## F44B9.8, Probable replication factor C subunit 5 in Caenorhabditis elegans

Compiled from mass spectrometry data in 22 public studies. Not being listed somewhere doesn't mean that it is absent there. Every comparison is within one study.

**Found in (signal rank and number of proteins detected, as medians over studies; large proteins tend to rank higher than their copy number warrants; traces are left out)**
• embryo: no. 980 of 1900 (1 study)
• gonad: no. 1300 of 2500 (1 study)
• whole organism: no. 1800 of 4100 (6 studies, 1400 to 2800)
• whole animal: no. 2200 of 5000 (3 studies, 1400 to 2200)
• whole body: no. 2300 of 5100 (5 studies, 1600 to 2900)
• L4 larva: no. 2800 of 6000 (1 study)
• young adult: no. 3200 of 5200 (2 studies, 3100 to 3200)

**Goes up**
• adult day 10 vs adult day 1 [single whole adult Caenorhabditis elegans worms]: 1.6-fold (n=10)
• day 6 vs day 0, wild type [insoluble protein aggregates from Caenorhabditis elegans]: 1.5-fold (n=3)
• day 15 vs day 1 of adulthood, wild type [whole adult C. elegans worms]: 1.8-fold (n=4)

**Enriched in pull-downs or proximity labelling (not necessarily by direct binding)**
• Sip1 pull-down vs pre-immune serum control, at 20 °C [antiserum co-immunoprecipitations from lysate of mixed-stage Caenorhabditis elegans worms]: 2.3-fold (n=3)
• Hsp16.2 pull-down vs pre-immune serum control, at 20 °C [antiserum co-immunoprecipitations from lysate of mixed-stage Caenorhabditis elegans worms]: 2.6-fold (n=3)